**DUF1479 domain protein (TCDM_04049), Trypanosoma cruzi**

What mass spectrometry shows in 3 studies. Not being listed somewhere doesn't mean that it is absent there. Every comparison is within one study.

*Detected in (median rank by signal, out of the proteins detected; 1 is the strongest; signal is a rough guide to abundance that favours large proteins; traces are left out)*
cultured cells — no. 280 of 3200 (3 studies, 230 to 720)
cultured cells (Trypanosoma cruzi with Rattus norvegicus) — no. 410 of 3100 (1 study)
cultured cells — no. 770 of 1900 (1 study)

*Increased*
metacyclic trypomastigotes vs epimastigotes, in Trypanosoma cruzi Sylvio X10 metacyclic trypomastigotes purified from culture vs Trypanosoma cruzi Sylvio X10 epimastigotes from axenic culture: 2.4× (n=4)
amastigotes vs epimastigotes, in Trypanosoma cruzi Sylvio X10 amastigotes purified from infected H9-C2 cardiomyocyte cultures vs Trypanosoma cruzi Sylvio X10 epimastigotes from axenic culture: 1.6× (n=4)

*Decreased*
cell-derived trypomastigotes vs epimastigotes, in Trypanosoma cruzi Sylvio X10 cell culture-derived trypomastigotes from infected H9-C2 cardiomyocyte cultures vs Trypanosoma cruzi Sylvio X10 epimastigotes from axenic culture: 1.6× (n=4)